**TG 14:0_14:0_18:0**

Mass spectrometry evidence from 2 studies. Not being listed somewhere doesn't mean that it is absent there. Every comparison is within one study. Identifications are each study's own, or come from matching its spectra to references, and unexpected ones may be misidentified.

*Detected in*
- blood plasma (Homo sapiens) — 1 study
- lung (Mus musculus) — 1 study
- lung (Mus musculus with Mycobacterium tuberculosis) — 1 study